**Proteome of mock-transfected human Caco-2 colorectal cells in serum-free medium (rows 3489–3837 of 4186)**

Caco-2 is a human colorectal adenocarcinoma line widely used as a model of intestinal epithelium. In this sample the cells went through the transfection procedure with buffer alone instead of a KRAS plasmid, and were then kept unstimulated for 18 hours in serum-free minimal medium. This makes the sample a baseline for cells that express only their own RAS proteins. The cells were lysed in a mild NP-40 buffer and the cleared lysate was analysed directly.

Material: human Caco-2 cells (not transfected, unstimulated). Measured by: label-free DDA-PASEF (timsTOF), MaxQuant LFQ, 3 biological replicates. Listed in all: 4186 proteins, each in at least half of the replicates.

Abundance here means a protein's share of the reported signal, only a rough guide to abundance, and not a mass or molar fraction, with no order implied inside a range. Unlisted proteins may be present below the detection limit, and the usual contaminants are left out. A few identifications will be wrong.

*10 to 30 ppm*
gene_name,accession
AATF,Q9NY61
ABAT,P80404
ABHD16A,O95870
ABRAXAS1,Q6UWZ7
ADAM10,O14672
ADH6,P28332
AFF4,Q9UHB7
AGRN,O00468
AIFM2,Q9BRQ8
AKAP10,O43572
AKR1C2,P52895
AKT1,P31749
AKT1S1,Q96B36
ANAPC1,Q9H1A4
ANAPC5,Q9UJX4
ANKMY2,Q8IV38
ANKRD52,Q8NB46
APAF1,O14727
ARAF,P10398
ARFGEF1,Q9Y6D6
ARHGAP26,Q9UNA1
ARHGAP28,Q9P2N2
ARHGAP5,Q13017
ARID5B,Q14865
ARL2,P36404
ARPP19,P56211
ATF7IP,Q6VMQ6
ATG5,Q9H1Y0
ATP6V1F,Q16864
B2M,P61769
B4GALT1,P15291
BLTP3B,A0JNW5
BMS1,Q14692
BNIP1,Q12981
BPTF,Q12830
BUB1,O43683
C19orf25,Q9UFG5
C2orf69,Q8N8R5
C6orf132,Q5T0Z8
CACTIN,Q8WUQ7
CACUL1,Q86Y37
CALCOCO2,Q13137
CAP2,P40123
CASC3,O15234
CCDC86,Q9H6F5
CCNA2,P20248
CCNK,O75909
CCS,O14618
CD151,P48509
CDC34,P49427
CDC42BPG,Q6DT37
CDC42EP4,Q9H3Q1
CDYL,Q9Y232
CHAMP1,Q96JM3
CHEK2,O96017
CHMP2A,O43633
CHMP7,Q8WUX9
CIAO2A,Q9H5X1
CIT,O14578
CNOT2,Q9NZN8
COG1,Q8WTW3
COIL,P38432
COMMD9,Q9P000
CRBN,Q96SW2
CRELD2,Q6UXH1
CROCC,Q5TZA2
CRYZL1,O95825
CTU1,Q7Z7A3
CUSTOS,Q96C57
CWC22,Q9HCG8
DAB2IP,Q5VWQ8
DAGLB,Q8NCG7
DAPK3,O43293
DCTN6,O00399
DDX49,Q9Y6V7
DEGS1,O15121
DENND5B,Q6ZUT9
DHRS4,Q9BTZ2
DHX35,Q9H5Z1
DHX37,Q8IY37
DHX8,Q14562
DIAPH3,Q9NSV4
DKK1,O94907
DLG3,Q92796
DNAJA4,Q8WW22
DOCK6,Q96HP0
DPF2,Q92785
DPM3,Q9P2X0
DTX3L,Q8TDB6
DYNLL2,Q96FJ2
EAPP,Q56P03
ECE1,P42892
EEF1A2,Q05639
EFL1,Q7Z2Z2
EGFR,P00533
EGLN1,Q9GZT9
EHMT1,Q9H9B1
EI24,O14681
ELMO3,Q96BJ8
EPHA2,P29317
EPHB2,P29323
EPS15,P42566
EPS8L3,Q8TE67
ERCC6L,Q2NKX8
ERGIC3,Q9Y282
ESS2,Q96DF8
EXOC3,O60645
EXOC6,Q8TAG9
EXOC6B,Q9Y2D4
EXOSC5,Q9NQT4
F8A1,P23610
FAIM,Q9NVQ4
FAM114A1,Q8IWE2
FAM114A2,Q9NRY5
FAM120A,Q9NZB2
FAM98C,Q17RN3
FARS2,O95363
FASTKD1,Q53R41
FBXO7,Q9Y3I1
FECH,P22830
FGD4,Q96M96
FILIP1L,Q4L180
FKBP11,Q9NYL4
FLCN,Q8NFG4
FNBP4,Q8N3X1
GAA,P10253
GABPB1,Q06547
GCA,P28676
GCFC2,P16383
GFM2,Q969S9
GGA3,Q9NZ52
GNB1L,Q9BYB4
GPC3,P51654
GPN2,Q9H9Y4
GPR107,Q5VW38
GPR89A/GPR89B,B7ZAQ6
GRHL2,Q6ISB3
GSE1,Q14687
GSTT2B/GSTT2,P0CG30
GTF3C3,Q9Y5Q9
GTSE1,Q9NYZ3
HABP4,Q5JVS0
HEATR5A,Q86XA9
HPF1,Q9NWY4
HSD17B2,P37059
HSD3B1/HSD3B2,P14060
HSDL1,Q3SXM5
IFRD1,O00458
IFRD2,Q12894
INTS3,Q68E01
INTS7,Q9NVH2
ISOC2,Q96AB3
ITGA6,P23229
IYD,Q6PHW0
KAT8,Q9H7Z6
KDM3A,Q9Y4C1
KIAA1143,Q96AT1
KIF20A,O95235
KIF22,Q14807
KIF23,Q02241
KIF3B,O15066
KRAS,P01116
L1RE1,Q9UN81
LAMTOR2,Q9Y2Q5
LBH,Q53QV2
LPIN3,Q9BQK8
LRCH4,O75427
LRSAM1,Q6UWE0
LUZP1,Q86V48
MACC1,Q6ZN28
MAD1L1,Q9Y6D9
MAEA,Q7L5Y9
MAN1A1,P33908
MAN1B1,Q9UKM7
MANBA,O00462
MAP1S,Q66K74
MAP2K4,P45985
MAP3K20,Q9NYL2
MAP4K3,Q8IVH8
MAPKAPK2,P49137
MAU2,Q9Y6X3
MAZ,P56270
MED12,Q93074
MED23,Q9ULK4
MED24,O75448
METTL21A,Q8WXB1
METTL3,Q86U44
MFGE8,Q08431
MGAT1,P26572
MINPP1,Q9UNW1
MLH1,P40692
MNX1,P50219
MOCS2,O96007
MORC3,Q14149
MORF4L2,Q15014
MPHOSPH6,Q99547
MRM2,Q9UI43
MRPL15,Q9P015
MRPL27,Q9P0M9
MRPL37,Q9BZE1
MRPL57,Q9BQC6
MRPL9,Q9BYD2
MTCH2,Q9Y6C9
MYLK,Q15746
NACC1,Q96RE7
NAV2,Q8IVL1
NCAPH2,Q6IBW4
NCDN,Q9UBB6
NDUFAF3,Q9BU61
NEDD1,Q8NHV4
NES,P48681
NKIRAS2,Q9NYR9
NKRF,O15226
NME6,O75414
NMRAL1,Q9HBL8
NMT2,O60551
NOA1,Q8NC60
NOL11,Q9H8H0
NOM1,Q5C9Z4
OCRL,Q01968
OPLAH,O14841
OSBPL11,Q9BXB4
OSBPL8,Q9BZF1
PAK1IP1,Q9NWT1
PARS2,Q7L3T8
PAXBP1,Q9Y5B6
PCLAF,Q15004
PCNT,O95613
PCYOX1L,Q8NBM8
PDLIM2,Q96JY6
PDP1,Q9P0J1
PDSS2,Q86YH6
PHACTR2,O75167
PHF6,Q8IWS0
PHLDB2,Q86SQ0
PIK3R4,Q99570
PISD,Q9UG56
PLAA,Q9Y263
PMS1,P54277
POLR2G,P62487
POLR3D,P05423
POLRMT,O00411
POP4,O95707
PPP2R5A,Q15172
PPP4R3B,Q5MIZ7
PRC1,O43663
PRKCA/PRKCB,P17252
PRPF3,O43395
PRPF39,Q86UA1
PSMB8,P28062
PTDSS1,P48651
PYCR3,Q53H96
QKI,Q96PU8
QPCTL,Q9NXS2
QSER1,Q2KHR3
RAB3D,O95716
RABGGTB,P53611
RALBP1,Q15311
RARS2,Q5T160
RBM15,Q96T37
RBM33,Q96EV2
RELCH,Q9P260
RING1,Q06587
RLIG1,Q8N999
RPTOR,Q8N122
RRAGD/RRAGC,Q9NQL2
RUFY3,Q7L099
SAP18,O00422
SCO1,O75880
SELENBP1,Q13228
SFSWAP,Q12872
SFT2D3,Q587I9
SH2D4A,Q9H788
SH3BP1,Q9Y3L3
SIK3,Q9Y2K2
SIRT1,Q96EB6
SLAIN2,Q9P270
SLTM,Q9NWH9
SMG8,Q8ND04
SNRNP27,Q8WVK2
SOS1,Q07889
SPATA20,Q8TB22
SPRYD7,Q5W111
ST7,Q9NRC1
SUGP1,Q8IWZ8
SUMO3,P55854
SURF2,Q15527
SUZ12,Q15022
TACC3,Q9Y6A5
TAF6,P49848
TAF6L,Q9Y6J9
TAX1BP1,Q86VP1
TCEAL4,Q96EI5
THOC7,Q6I9Y2
TLK1,Q9UKI8
TM9SF1,O15321
TMA16,Q96EY4
TMED5,Q9Y3A6
TMEM209,Q96SK2
TMEM30A,Q9NV96
TMEM68,Q96MH6
TMTC3,Q6ZXV5
TNIK,Q9UKE5
TOM1,O60784
TPRG1L,Q5T0D9
TRA2A,Q13595
TRADD,Q15628
TRIM14,Q14142
TRIM26,Q12899
TRIM56,Q9BRZ2
TRIM68,Q6AZZ1
TRIR,Q9BQ61
TRMT2A,Q8IZ69
TSPAN14,Q8NG11
UACA,Q9BZF9
UBE2A,P49459
UBE2D3/UBE2D2/UBE2D4/…,P61077
UBE2G1,P62253
UBE2L6,O14933
UBR2,Q8IWV8
UCKL1,Q9NWZ5
UNC119B/UNC119,A6NIH7
UQCC2,Q9BRT2
URGCP,Q8TCY9
UTP15,Q8TED0
UTP6,Q9NYH9
VARS2,Q5ST30
VKORC1L1,Q8N0U8
WASHC5,Q12768
WDR3,Q9UNX4
WDR33,Q9C0J8
WDR44,Q5JSH3
WDR62,O43379
WFS1,O76024
WIPI2,Q9Y4P8
WRAP53,Q9BUR4
XPA,P23025
YEATS4,O95619
YIPF6,Q96EC8
ZC3H11A,O75152
ZC3H7B,Q9UGR2
ZCCHC3,Q9NUD5
ZCCHC8,Q6NZY4
ZMYM2,Q9UBW7
ZNF195,O14628
ZNF281,Q9Y2X9
ZNF326,Q5BKZ1
ZNF593,O00488
ZNRD2,O60232